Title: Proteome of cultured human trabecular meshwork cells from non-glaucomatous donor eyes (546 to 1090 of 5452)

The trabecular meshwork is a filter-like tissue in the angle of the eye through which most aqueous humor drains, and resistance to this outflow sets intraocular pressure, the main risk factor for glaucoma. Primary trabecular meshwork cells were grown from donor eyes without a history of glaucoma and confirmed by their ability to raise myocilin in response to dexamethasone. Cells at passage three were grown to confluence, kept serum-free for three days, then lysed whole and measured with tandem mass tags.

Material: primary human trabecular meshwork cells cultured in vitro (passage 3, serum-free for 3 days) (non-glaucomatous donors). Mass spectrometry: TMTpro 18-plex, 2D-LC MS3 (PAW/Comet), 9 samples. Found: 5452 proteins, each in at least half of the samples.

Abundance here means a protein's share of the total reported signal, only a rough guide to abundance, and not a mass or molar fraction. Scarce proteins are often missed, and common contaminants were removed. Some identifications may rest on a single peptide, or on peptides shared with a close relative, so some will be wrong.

gene	protein	amount (ppm)
IMPDH2	Inosine-5'-monophosphate dehydrogenase 2	350
YWHAH	14-3-3 protein eta	350
USO1	General vesicular transport factor p115	350
PSMD12	26S proteasome non-ATPase regulatory subunit 12	350
ARPC1B	Actin-related protein 2/3 complex subunit 1B	350
VASP	Vasodilator-stimulated phosphoprotein	350
AHCY	Adenosylhomocysteinase	350
VPS35	Vacuolar protein sorting-associated protein 35	350
CACNA2D1	Voltage-dependent calcium channel subunit alpha-2/delta-1	350
PSMA6	Proteasome subunit alpha type-6	350
RPL35	Large ribosomal subunit protein uL29	350
YWHAQ	14-3-3 protein theta	350
LSS	Lanosterol synthase	350
EIF3I	Eukaryotic translation initiation factor 3 subunit I	350
COL6A1	Collagen alpha-1(VI) chain	350
RPL30	Large ribosomal subunit protein eL30	350
CSPG4	Chondroitin sulfate proteoglycan 4	350
MAP1A	Microtubule-associated protein 1A	350
CYFIP1	Cytoplasmic FMR1-interacting protein 1	350
ST13	Hsc70-interacting protein	350
TECR	Very-long-chain enoyl-CoA reductase	350
NDUFS1	NADH-ubiquinone oxidoreductase 75 kDa subunit, mitochondrial	340
RDX	Radixin	340
RPL13	Large ribosomal subunit protein eL13	340
GBE1	1,4-alpha-glucan-branching enzyme	340
AP3B1	AP-3 complex subunit beta-1	340
SPCS2	Signal peptidase complex subunit 2	340
FARSB	Phenylalanine--tRNA ligase beta subunit	340
H3C1	Histone H3.1	340
HIBADH	3-hydroxyisobutyrate dehydrogenase, mitochondrial	340
GSPT1	Eukaryotic peptide chain release factor GTP-binding subunit ERF3A	340
RPL34	Large ribosomal subunit protein eL34	340
EHD1	EH domain-containing protein 1	340
ARL6IP5	PRA1 family protein 3	340
CD9	CD9 antigen	340
GFPT1	Glutamine--fructose-6-phosphate aminotransferase [isomerizing] 1	340
ACOT1	Acyl-coenzyme A thioesterase 1	340
FKBP3	Peptidyl-prolyl cis-trans isomerase FKBP3	340
AIFM1	Apoptosis-inducing factor 1, mitochondrial	340
GNAI2	Guanine nucleotide-binding protein G(i) subunit alpha-2	330
SYNE1	Nesprin-1	330
ESYT2	Extended synaptotagmin-2	330
NOP56	Nucleolar protein 56	330
IDH3A	Isocitrate dehydrogenase [NAD] subunit alpha, mitochondrial	330
LETM1	Mitochondrial proton/calcium exchanger protein	330
AKR1A1	Aldo-keto reductase family 1 member A1	330
HSD17B10	3-hydroxyacyl-CoA dehydrogenase type-2	330
FLOT2	Flotillin-2	330
PIGR	Polymeric immunoglobulin receptor	330
ACAA2	3-ketoacyl-CoA thiolase, mitochondrial	330
NIBAN2	Protein Niban 2	330
ABCC1	Multidrug resistance-associated protein 1	330
SACM1L	Phosphatidylinositol-3-phosphatase SAC1	330
TARS1	Threonine--tRNA ligase 1, cytoplasmic	330
EIF2S1	Eukaryotic translation initiation factor 2 subunit 1	330
CNP	2',3'-cyclic-nucleotide 3'-phosphodiesterase	330
ECI2	Enoyl-CoA delta isomerase 2	330
AP1G1	AP-1 complex subunit gamma-1	320
SEC22B	Vesicle-trafficking protein SEC22b	320
KARS1	Lysine--tRNA ligase	320
PDE5A	cGMP-specific 3',5'-cyclic phosphodiesterase	320
DARS1	Aspartate--tRNA ligase, cytoplasmic	320
ITGA7	Integrin alpha-7	320
RBMX	RNA-binding motif protein, X chromosome	320
TMEM43	Transmembrane protein 43	320
ATP6V1B2	V-type proton ATPase subunit B, brain isoform	320
MACROH2A1	Core histone macro-H2A.1	320
MT-CO2	Cytochrome c oxidase subunit 2	320
TSPO	Translocator protein	320
MLEC	Malectin	320
PICALM	Phosphatidylinositol-binding clathrin assembly protein	320
AP2A2	AP-2 complex subunit alpha-2	320
FYCO1	FYVE and coiled-coil domain-containing protein 1	310
HP1BP3	Heterochromatin protein 1-binding protein 3	310
DCTN1	Dynactin subunit 1	310
RAB6A	Ras-related protein Rab-6A	310
LONP1	Lon protease homolog, mitochondrial	310
RPS12	Small ribosomal subunit protein eS12	310
STAT1	Signal transducer and activator of transcription 1-alpha/beta	310
POR	NADPH--cytochrome P450 reductase	310
EIF2S3	Eukaryotic translation initiation factor 2 subunit 3	310
COX6C	Cytochrome c oxidase subunit 6C	310
HNRNPH3	Heterogeneous nuclear ribonucleoprotein H3	310
EIF3CL	Eukaryotic translation initiation factor 3 subunit C-like protein	310
PYGL	Glycogen phosphorylase, liver form	310
DNAJC13	DnaJ homolog subfamily C member 13	310
KHSRP	Far upstream element-binding protein 2	310
CLIC1	Chloride intracellular channel protein 1	310
NSDHL	Sterol-4-alpha-carboxylate 3-dehydrogenase, decarboxylating	310
CD81	CD81 antigen	310
PLXNB2	Plexin-B2	310
ATP6V1A	V-type proton ATPase catalytic subunit A	310
RAB1B	Ras-related protein Rab-1B	310
HNRNPDL	Heterogeneous nuclear ribonucleoprotein D-like	300
ADAR	Double-stranded RNA-specific adenosine deaminase	300
CRYZ	Quinone oxidoreductase	300
PC	Pyruvate carboxylase, mitochondrial	300
LTA4H	Leukotriene A-4 hydrolase	300
DLAT	Dihydrolipoyllysine-residue acetyltransferase component of pyruvate dehydrogenase complex, mitochondrial	300
OAT	Ornithine aminotransferase, mitochondrial	300
EFTUD2	116 kDa U5 small nuclear ribonucleoprotein component	300
STMN1	Stathmin	300
DHCR7	7-dehydrocholesterol reductase	300
SLC3A2	Amino acid transporter heavy chain SLC3A2	300
EXOC7	Exocyst complex component 7	300
SKIC3	Superkiller complex protein 3	300
SLC25A4	ADP/ATP translocase 1	300
RPL38	Large ribosomal subunit protein eL38	300
MBOAT7	Membrane-bound acylglycerophosphatidylinositol O-acyltransferase MBOAT7	300
WDR11	WD repeat-containing protein 11	300
ARPC5	Actin-related protein 2/3 complex subunit 5	300
SDHB	Succinate dehydrogenase [ubiquinone] iron-sulfur subunit, mitochondrial	300
MYBBP1A	Myb-binding protein 1A	300
SF3A1	Splicing factor 3A subunit 1	300
NDUFS2	NADH dehydrogenase [ubiquinone] iron-sulfur protein 2, mitochondrial	290
PFKM	ATP-dependent 6-phosphofructokinase, muscle type	290
BASP1	Brain acid soluble protein 1	290
EMILIN1	EMILIN-1	290
RPL32	Large ribosomal subunit protein eL32	290
TPD52L2	Tumor protein D54	290
DDX39B	Spliceosome RNA helicase DDX39B	290
SF3B2	Splicing factor 3B subunit 2	290
NCAM1	Neural cell adhesion molecule 1	290
SERBP1	SERPINE1 mRNA-binding protein 1	290
QARS1	Glutamine--tRNA ligase	290
SNX6	Sorting nexin-6	290
REEP5	Receptor expression-enhancing protein 5	290
PSMD6	26S proteasome non-ATPase regulatory subunit 6	290
CA12	Carbonic anhydrase 12	290
PDHB	Pyruvate dehydrogenase E1 component subunit beta, mitochondrial	290
MYO1D	Unconventional myosin-Id	280
ARF3	ADP-ribosylation factor 3	280
ITPR1	Inositol 1,4,5-trisphosphate-gated calcium channel ITPR1	280
RPS15	Small ribosomal subunit protein uS19	280
GNA11	Guanine nucleotide-binding protein subunit alpha-11	280
PSMA3	Proteasome subunit alpha type-3	280
NAPA	Alpha-soluble NSF attachment protein	280
AK2	Adenylate kinase 2, mitochondrial	280
RUVBL1	RuvB-like 1	280
DYSF	Dysferlin	280
SVIL	Supervillin	280
DHCR24	Delta(24)-sterol reductase	280
EIF3M	Eukaryotic translation initiation factor 3 subunit M	280
RPL27A	Large ribosomal subunit protein uL15	280
VAPB	Vesicle-associated membrane protein-associated protein B/C	280
SNRPD3	Small nuclear ribonucleoprotein Sm D3	270
PRUNE2	Protein prune homolog 2	270
MPRIP	Myosin phosphatase Rho-interacting protein	270
EIF3B	Eukaryotic translation initiation factor 3 subunit B	270
HNRNPUL1	Heterogeneous nuclear ribonucleoprotein U-like protein 1	270
CAPZA1	F-actin-capping protein subunit alpha-1	270
ALDH1A1	Aldehyde dehydrogenase 1A1	270
SLC25A24	Mitochondrial adenyl nucleotide antiporter SLC25A24	270
USP14	Ubiquitin carboxyl-terminal hydrolase 14	270
ABCD3	ATP-binding cassette sub-family D member 3	270
HM13	Signal peptide peptidase	270
PPME1	Protein phosphatase methylesterase 1	270
SARS1	Serine--tRNA ligase, cytoplasmic	270
EIF3L	Eukaryotic translation initiation factor 3 subunit L	270
BSG	Basigin	270
KLC1	Kinesin light chain 1	270
IFI16	Gamma-interferon-inducible protein 16	270
DNAJB4	DnaJ homolog subfamily B member 4	270
MARS1	Methionine--tRNA ligase, cytoplasmic	270
EMC1	ER membrane protein complex subunit 1	270
LPP	Lipoma-preferred partner	270
DNM1L	Dynamin-1-like protein	270
EZR	Ezrin	260
RAB8A	Ras-related protein Rab-8A	260
PLOD1	Procollagen-lysine,2-oxoglutarate 5-dioxygenase 1	260
PCBP1	Poly(rC)-binding protein 1	260
GOLGB1	Golgin subfamily B member 1	260
OLA1	Obg-like ATPase 1	260
TRIOBP	TRIO and F-actin-binding protein	260
HEXA	Beta-hexosaminidase subunit alpha	260
PCMT1	Protein-L-isoaspartate(D-aspartate) O-methyltransferase	260
FTL	Ferritin light chain	260
TPM3	Tropomyosin alpha-3 chain	260
BAG2	BAG family molecular chaperone regulator 2	260
ARHGAP1	Rho GTPase-activating protein 1	260
IDH3B	Isocitrate dehydrogenase [NAD] subunit beta, mitochondrial	260
SNRPB	Small nuclear ribonucleoprotein-associated proteins B and B'	260
CCN2	CCN family member 2	260
NDUFA9	NADH dehydrogenase [ubiquinone] 1 alpha subcomplex subunit 9, mitochondrial	260
COL6A2	Collagen alpha-2(VI) chain	260
CAPZA2	F-actin-capping protein subunit alpha-2	260
VPS13C	Intermembrane lipid transfer protein VPS13C	260
PEBP1	Phosphatidylethanolamine-binding protein 1	260
SLC25A13	Electrogenic aspartate/glutamate antiporter SLC25A13, mitochondrial	260
FAM120A	Constitutive coactivator of PPAR-gamma-like protein 1	250
AP3D1	AP-3 complex subunit delta-1	250
EIF5B	Eukaryotic translation initiation factor 5B	250
ATP13A1	Endoplasmic reticulum transmembrane helix translocase	250
SLC25A12	Electrogenic aspartate/glutamate antiporter SLC25A12, mitochondrial	250
FBL	rRNA 2'-O-methyltransferase fibrillarin	250
SCFD1	Sec1 family domain-containing protein 1	250
PARP4	Protein mono-ADP-ribosyltransferase PARP4	250
GLO1	Lactoylglutathione lyase	250
COTL1	Coactosin-like protein	250
FKBP11	Peptidyl-prolyl cis-trans isomerase FKBP11	250
PLCB4	1-phosphatidylinositol 4,5-bisphosphate phosphodiesterase beta-4	250
ALDH1L2	Mitochondrial 10-formyltetrahydrofolate dehydrogenase	250
ANPEP	Aminopeptidase N	250
UBAP2L	Ubiquitin-associated protein 2-like	250
SRP54	Signal recognition particle subunit SRP54	250
PSMA7	Proteasome subunit alpha type-7	250
SUCLA2	Succinate--CoA ligase [ADP-forming] subunit beta, mitochondrial	250
RAB5C	Ras-related protein Rab-5C	250
PGM2L1	Glucose 1,6-bisphosphate synthase	250
DOCK7	Dedicator of cytokinesis protein 7	250
PSMB5	Proteasome subunit beta type-5	250
EIF4A3	Eukaryotic initiation factor 4A-III	250
WFS1	Wolframin	250
SORBS2	Sorbin and SH3 domain-containing protein 2	250
PRKAR2A	cAMP-dependent protein kinase type II-alpha regulatory subunit	250
ECPAS	Proteasome adapter and scaffold protein ECM29	240
PSMD7	26S proteasome non-ATPase regulatory subunit 7	240
PRCP	Lysosomal Pro-X carboxypeptidase	240
ACAT2	Acetyl-CoA acetyltransferase, cytosolic	240
PSMA2	Proteasome subunit alpha type-2	240
AP1B1	AP-1 complex subunit beta-1	240
UPF1	Regulator of nonsense transcripts 1	240
NIPSNAP3A	Protein NipSnap homolog 3A	240
NIPSNAP2	Protein NipSnap homolog 2	240
ESD	S-formylglutathione hydrolase	240
NPC1	NPC intracellular cholesterol transporter 1	240
SURF4	Surfeit locus protein 4	240
THRAP3	Thyroid hormone receptor-associated protein 3	240
USP5	Ubiquitin carboxyl-terminal hydrolase 5	240
SORBS1	Sorbin and SH3 domain-containing protein 1	240
TNPO1	Transportin-1	240
THY1	Thy-1 membrane glycoprotein	240
NDUFA10	NADH dehydrogenase [ubiquinone] 1 alpha subcomplex subunit 10, mitochondrial	240
SAR1A	Small COPII coat GTPase SAR1A	240
PSME1	Proteasome activator complex subunit 1	240
PLOD3	Multifunctional procollagen lysine hydroxylase and glycosyltransferase LH3	240
C1QBP	Complement component 1 Q subcomponent-binding protein, mitochondrial	240
PRRC1	Protein PRRC1	240
NRP1	Neuropilin-1	240
RAP1B	Ras-related protein Rap-1b	240
RBM14	RNA-binding protein 14	240
RUVBL2	RuvB-like 2	240
FLII	Protein flightless-1 homolog	240
PGM1	Phosphoglucomutase-1	240
RTRAF	RNA transcription, translation and transport factor protein	240
CRAT	Carnitine O-acetyltransferase	240
DDR2	Discoidin domain-containing receptor 2	230
OPTN	Optineurin	230
OPA1	Dynamin-like GTPase OPA1, mitochondrial	230
CYCS	Cytochrome c	230
CAST	Calpastatin	230
TMX3	Protein disulfide-isomerase TMX3	230
COL1A2	Collagen alpha-2(I) chain	230
MOGS	Mannosyl-oligosaccharide glucosidase	230
MYDGF	Myeloid-derived growth factor	230
SERPINB6	Serpin B6	230
MAPK1	Mitogen-activated protein kinase 1	230
RAB14	Ras-related protein Rab-14	230
TIMM44	Mitochondrial import inner membrane translocase subunit TIM44	230
ITGA2	Integrin alpha-2	230
SNRNP70	U1 small nuclear ribonucleoprotein 70 kDa	230
ANO10	Anoctamin-10	230
RAB13	Ras-related protein Rab-13	230
GET3	ATPase GET3	230
CRYAB	Alpha-crystallin B chain	230
RER1	Protein RER1	230
NDUFV1	NADH dehydrogenase [ubiquinone] flavoprotein 1, mitochondrial	230
NAGK	N-acetyl-D-glucosamine kinase	230
TOR1AIP1	Torsin-1A-interacting protein 1	230
CSDE1	Cold shock domain-containing protein E1	230
ALDH3A2	Aldehyde dehydrogenase family 3 member A2	230
SEC24D	Protein transport protein Sec24D	230
ATIC	Bifunctional purine biosynthesis protein ATIC	230
EIF4G2	Eukaryotic translation initiation factor 4 gamma 2	230
H2AZ1	Histone H2A.Z	230
NPTN	Neuroplastin	230
HSDL2	Hydroxysteroid dehydrogenase-like protein 2	230
ITGA5	Integrin alpha-5	220
CCAR2	Cell cycle and apoptosis regulator protein 2	220
TM9SF3	Transmembrane 9 superfamily member 3	220
CUL4B	Cullin-4B	220
SPARC	SPARC	220
P3H1	Prolyl 3-hydroxylase 1	220
PDLIM4	PDZ and LIM domain protein 4	220
CPT1A	Carnitine O-palmitoyltransferase 1, liver isoform	220
ACSL3	Fatty acid CoA ligase Acsl3	220
PRPF19	Pre-mRNA-processing factor 19	220
TOMM40	Mitochondrial import receptor subunit TOM40 homolog	220
RNPEP	Aminopeptidase B	220
RPS14	Small ribosomal subunit protein uS11	220
KANK2	KN motif and ankyrin repeat domain-containing protein 2	220
MBNL1	Muscleblind-like protein 1	220
ACACA	Acetyl-CoA carboxylase 1	220
SYNM	Synemin	220
DDX17	Probable ATP-dependent RNA helicase DDX17	220
HNRNPAB	Heterogeneous nuclear ribonucleoprotein A/B	220
USP9X	Ubiquitin carboxyl-terminal hydrolase 9X	220
RETSAT	All-trans-retinol 13,14-reductase	220
NIPSNAP1	Protein NipSnap homolog 1	220
NIBAN1	Protein Niban 1	220
FAM162A	Protein FAM162A	220
SNX1	Sorting nexin-1	220
U2AF2	Splicing factor U2AF 65 kDa subunit	220
MRPL47	Large ribosomal subunit protein uL29m	220
PALM2AKAP2	PALM2-AKAP2 fusion protein	220
SNX2	Sorting nexin-2	220
ME1	NADP-dependent malic enzyme	220
DLG1	Disks large homolog 1	220
CYP1B1	Cytochrome P450 1B1	220
FAU	Ubiquitin-like FUBI-ribosomal protein eS30 fusion protein	220
ALDH4A1	Delta-1-pyrroline-5-carboxylate dehydrogenase, mitochondrial	220
TSFM	Elongation factor Ts, mitochondrial	210
SLC12A2	Solute carrier family 12 member 2	210
STT3B	Dolichyl-diphosphooligosaccharide--protein glycosyltransferase subunit STT3B	210
PGM2	Phosphopentomutase	210
VKORC1	Vitamin K epoxide reductase complex subunit 1	210
FDFT1	Squalene synthase	210
GATD3B	Putative glutamine amidotransferase-like class 1 domain-containing protein 3B, mitochondrial	210
PMPCA	Mitochondrial-processing peptidase subunit alpha	210
POGLUT3	Protein O-glucosyltransferase 3	210
SNRPD2	Small nuclear ribonucleoprotein Sm D2	210
AGPS	Alkyldihydroxyacetonephosphate synthase, peroxisomal	210
ARHGDIA	Rho GDP-dissociation inhibitor 1	210
MAPRE1	Microtubule-associated protein RP/EB family member 1	210
OSTC	Oligosaccharyltransferase complex subunit OSTC	210
SEC11A	Signal peptidase complex catalytic subunit SEC11A	210
UBA6	Ubiquitin-like modifier-activating enzyme 6	210
PFKL	ATP-dependent 6-phosphofructokinase, liver type	210
NUCKS1	Nuclear ubiquitous casein and cyclin-dependent kinase substrate 1	210
HARS1	Histidine--tRNA ligase, cytoplasmic	210
CYP51A1	Lanosterol 14-alpha demethylase	210
SSBP1	Single-stranded DNA-binding protein, mitochondrial	210
PAICS	Bifunctional phosphoribosylaminoimidazole carboxylase/phosphoribosylaminoimidazole succinocarboxamide synthetase	210
DYNC1LI1	Cytoplasmic dynein 1 light intermediate chain 1	210
GAA	Lysosomal alpha-glucosidase	210
TFAM	Transcription factor A, mitochondrial	210
FUS	RNA-binding protein FUS	210
MRC2	C-type mannose receptor 2	210
PTBP1	Polypyrimidine tract-binding protein 1	210
ARF6	ADP-ribosylation factor 6	210
LMAN1	Protein ERGIC-53	210
DNAJA1	DnaJ homolog subfamily A member 1	210
NANS	N-acetylneuraminate-9-phosphate synthase	210
GNAS	Guanine nucleotide-binding protein G(s) subunit alpha isoforms XLas	210
RMDN1	Regulator of microtubule dynamics protein 1	210
HSPH1	Heat shock protein 105 kDa	210
CTNND1	Catenin delta-1	210
PTK7	Inactive tyrosine-protein kinase 7	210
UBE2L3	Ubiquitin-conjugating enzyme E2 L3	210
GORASP2	Golgi reassembly-stacking protein 2	200
ECH1	Delta(3,5)-Delta(2,4)-dienoyl-CoA isomerase, mitochondrial	200
RPS26	Small ribosomal subunit protein eS26	200
CDC42BPB	Serine/threonine-protein kinase MRCK beta	200
ANXA4	Annexin A4	200
GTF2I	General transcription factor II-I	200
ATP6V0A1	V-type proton ATPase 116 kDa subunit a 1	200
HMGCL	Hydroxymethylglutaryl-CoA lyase, mitochondrial	200
CTPS1	CTP synthase 1	200
H2AX	Histone H2AX	200
FTH1	Ferritin heavy chain	200
PAFAH1B1	Platelet-activating factor acetylhydrolase IB subunit beta	200
DKC1	H/ACA ribonucleoprotein complex subunit DKC1	200
DSP	Desmoplakin	200
OSBP	Oxysterol-binding protein 1	200
NUP93	Nuclear pore complex protein Nup93	200
ARPC3	Actin-related protein 2/3 complex subunit 3	200
CAT	Catalase	200
GALNT2	Polypeptide N-acetylgalactosaminyltransferase 2	200
MCCC2	Methylcrotonoyl-CoA carboxylase beta chain, mitochondrial	200
RSU1	Ras suppressor protein 1	200
RAB18	Ras-related protein Rab-18	200
PARVA	Alpha-parvin	200
LAMA5	Laminin subunit alpha-5	200
SEC63	Translocation protein SEC63 homolog	200
LAMP2	Lysosome-associated membrane glycoprotein 2	200
RAD23B	UV excision repair protein RAD23 homolog B	200
COLGALT1	Procollagen galactosyltransferase 1	200
SMC3	Structural maintenance of chromosomes protein 3	200
SRP68	Signal recognition particle subunit SRP68	200
RSL1D1	Ribosomal L1 domain-containing protein 1	190
EPHA2	Ephrin type-A receptor 2	190
PTGES2	Prostaglandin E synthase 2	190
CD109	CD109 antigen	190
RANGAP1	Ran GTPase-activating protein 1	190
HUWE1	E3 ubiquitin-protein ligase HUWE1	190
BCLAF1	Bcl-2-associated transcription factor 1	190
HADH	Hydroxyacyl-coenzyme A dehydrogenase, mitochondrial	190
ELAVL1	ELAV-like protein 1	190
HMGB1	High mobility group protein B1	190
SH3BGRL3	SH3 domain-binding glutamic acid-rich-like protein 3	190
AK1	Adenylate kinase isoenzyme 1	190
MYO6	Unconventional myosin-VI	190
STXBP1	Syntaxin-binding protein 1	190
GPC1	Glypican-1	190
GART	Trifunctional purine biosynthetic protein adenosine-3	190
IGF2BP2	Insulin-like growth factor 2 mRNA-binding protein 2	190
NOP58	Nucleolar protein 58	190
RAB2A	Ras-related protein Rab-2A	190
EIF3D	Eukaryotic translation initiation factor 3 subunit D	190
TUBB4A	Tubulin beta-4A chain	190
KHDRBS1	KH domain-containing, RNA-binding, signal transduction-associated protein 1	190
EML4	Echinoderm microtubule-associated protein-like 4	190
ITGB5	Integrin beta-5	190
WARS1	Tryptophan--tRNA ligase, cytoplasmic	190
EPB41L1	Band 4.1-like protein 1	190
MTCH1	Mitochondrial carrier homolog 1	190
SRP9	Signal recognition particle 9 kDa protein	190
THBS1	Thrombospondin-1	190
RAB5B	Ras-related protein Rab-5B	190
ABCE1	ATP-binding cassette sub-family E member 1	190
GOLGA3	Golgin subfamily A member 3	190
EXOC2	Exocyst complex component 2	190
H2BC11	Histone H2B type 1-J	190
PTTG1IP	Pituitary tumor-transforming gene 1 protein-interacting protein	190
MYL12A	Myosin regulatory light chain 12A	190
LIMS1	LIM and senescent cell antigen-like-containing domain protein 1	190
ABHD10	Palmitoyl-protein thioesterase ABHD10, mitochondrial	190
CNPY2	Protein canopy homolog 2	190
CAD	Multifunctional protein CAD	190
NUP205	Nuclear pore complex protein Nup205	190
SRRT	Serrate RNA effector molecule homolog	190
CDK5RAP3	CDK5 regulatory subunit-associated protein 3	190
SRPRA	Signal recognition particle receptor subunit alpha	190
ACO1	Cytoplasmic aconitate hydratase	190
CSE1L	Exportin-2	190
IPO7	Importin-7	180
APOOL	MICOS complex subunit MIC27	180
MCU	Calcium uniporter protein, mitochondrial	180
GMDS	GDP-mannose 4,6 dehydratase	180
SLC44A2	Choline transporter-like protein 2	180
MRPS22	Small ribosomal subunit protein mS22	180
S100A10	Protein S100-A10	180
ALDH6A1	Methylmalonate-semialdehyde/malonate-semialdehyde dehydrogenase [acylating], mitochondrial	180
STXBP3	Syntaxin-binding protein 3	180
PSMD14	26S proteasome non-ATPase regulatory subunit 14	180
ENDOD1	Endonuclease domain-containing 1 protein	180
EHD4	EH domain-containing protein 4	180
FLOT1	Flotillin-1	180
DES	Desmin	180
FNDC3A	Fibronectin type-III domain-containing protein 3A	180
PSMD8	26S proteasome non-ATPase regulatory subunit 8	180
EIF3E	Eukaryotic translation initiation factor 3 subunit E	180
PDLIM3	PDZ and LIM domain protein 3	180
TARDBP	TAR DNA-binding protein 43	180
NDUFA7	NADH dehydrogenase [ubiquinone] 1 alpha subcomplex subunit 7	180
UBE2N	Ubiquitin-conjugating enzyme E2 N	180
CACYBP	Calcyclin-binding protein	180
SEC24C	Protein transport protein Sec24C	180
APP	Amyloid-beta precursor protein	180
RPL18	Large ribosomal subunit protein eL18	180
G3BP1	Ras GTPase-activating protein-binding protein 1	180
RRAS	Ras-related protein R-Ras	180
TMED7	Transmembrane emp24 domain-containing protein 7	180
GBF1	Golgi-specific brefeldin A-resistance guanine nucleotide exchange factor 1	180
NAP1L4	Nucleosome assembly protein 1-like 4	180
TUBB3	Tubulin beta-3 chain	180
SH3GL1	Endophilin-A2	180
CARS1	Cysteine--tRNA ligase, cytoplasmic	180
CHCHD3	MICOS complex subunit MIC19	180
HNRNPA0	Heterogeneous nuclear ribonucleoprotein A0	180
SBDS	Ribosome maturation protein SBDS	180
SGSH	N-sulphoglucosamine sulphohydrolase	180
P3H3	Prolyl 3-hydroxylase 3	180
CARHSP1	Calcium-regulated heat-stable protein 1	180
CNDP2	Cytosolic non-specific dipeptidase	180
NME1	Nucleoside diphosphate kinase A	180
IRAG1	Inositol 1,4,5-triphosphate receptor associated 1	180
APEH	Acylamino-acid-releasing enzyme	180
SNX3	Sorting nexin-3	180
ARPC1A	Actin-related protein 2/3 complex subunit 1A	180
MXRA8	Matrix remodeling-associated protein 8	180
PDIA5	Protein disulfide-isomerase A5	170
SF3A3	Splicing factor 3A subunit 3	170
PSMA5	Proteasome subunit alpha type-5	170
GYS1	Glycogen [starch] synthase, muscle	170
DYNC1I2	Cytoplasmic dynein 1 intermediate chain 2	170
DDX6	Probable ATP-dependent RNA helicase DDX6	170
NEXN	Nexilin	170
RO60	RNA-binding protein RO60	170
MRPS27	Small ribosomal subunit protein mS27	170
SAMM50	Sorting and assembly machinery component 50 homolog	170
FKBP7	Peptidyl-prolyl cis-trans isomerase FKBP7	170
LNPEP	Leucyl-cystinyl aminopeptidase	170
MAPK3	Mitogen-activated protein kinase 3	170
MMUT	Methylmalonyl-CoA mutase, mitochondrial	170
STAT3	Signal transducer and activator of transcription 3	170
YWHAG	14-3-3 protein gamma	170
PPP1CB	Serine/threonine-protein phosphatase PP1-beta catalytic subunit	170
CPNE3	Copine-3	170
ATAD3A	ATPase family AAA domain-containing protein 3A	170
PHGDH	D-3-phosphoglycerate dehydrogenase	170
UBA2	SUMO-activating enzyme subunit 2	170
ASCC3	Activating signal cointegrator 1 complex subunit 3	170
S100A4	Protein S100-A4	170
ATP5MG	ATP synthase F(0) complex subunit g, mitochondrial	170
NAP1L1	Nucleosome assembly protein 1-like 1	170
SUCLG1	Succinate--CoA ligase [ADP/GDP-forming] subunit alpha, mitochondrial	170
TWF1	Twinfilin-1	170
UQCRB	Cytochrome b-c1 complex subunit 7	170
CFL2	Cofilin-2	170
ACOX2	Peroxisomal acyl-coenzyme A oxidase 2	170
PDGFRB	Platelet-derived growth factor receptor beta	170
SKIC2	Superkiller complex protein 2	170
CORO1B	Coronin-1B	170
XRN2	5'-3' exoribonuclease 2	170
NUDT21	Cleavage and polyadenylation specificity factor subunit 5	170
AIMP1	Aminoacyl tRNA synthase complex-interacting multifunctional protein 1	170
AIP	AH receptor-interacting protein	170
SRM	Spermidine synthase	170
HGS	Hepatocyte growth factor-regulated tyrosine kinase substrate	170
ERC1	ELKS/Rab6-interacting/CAST family member 1	170
HMOX1	Heme oxygenase 1	170
SSR1	Translocon-associated protein subunit alpha	170
PSMB7	Proteasome subunit beta type-7	170
CIRBP	Cold-inducible RNA-binding protein	170
PTGES3	Prostaglandin E synthase 3	170
CMPK1	UMP-CMP kinase	170
SLC16A3	Monocarboxylate transporter 4	170
TUBB6	Tubulin beta-6 chain	170
NUCB2	Nucleobindin-2	170
ABHD14B	Putative protein-lysine deacylase ABHD14B	160
NT5C2	Cytosolic purine 5'-nucleotidase	160
PON2	Serum paraoxonase/arylesterase 2	160
TGFB1I1	Transforming growth factor beta-1-induced transcript 1 protein	160
FUBP3	Far upstream element-binding protein 3	160
COPS4	COP9 signalosome complex subunit 4	160
GRHPR	Glyoxylate reductase/hydroxypyruvate reductase	160
HIBCH	3-hydroxyisobutyryl-CoA hydrolase, mitochondrial	160
S100A13	Protein S100-A13	160
TP53BP1	TP53-binding protein 1	160
ME2	NAD-dependent malic enzyme, mitochondrial	160
SLC25A11	Mitochondrial 2-oxoglutarate/malate carrier protein	160
FKBP2	Peptidyl-prolyl cis-trans isomerase FKBP2	160
CBR1	Carbonyl reductase [NADPH] 1	160
MCTS1	Malignant T-cell-amplified sequence 1	160
MYOC	Myocilin	160
PRPF40A	Pre-mRNA-processing factor 40 homolog A	160
PTPN1	Tyrosine-protein phosphatase non-receptor type 1	160
MGST3	Glutathione S-transferase 3, mitochondrial	160
SQSTM1	Sequestosome-1	160
GBP1	Guanylate-binding protein 1	160
VPS26A	Vacuolar protein sorting-associated protein 26A	160
SSRP1	FACT complex subunit SSRP1	160
FDXR	NADPH:adrenodoxin oxidoreductase, mitochondrial	160
DDX46	Probable ATP-dependent RNA helicase DDX46	160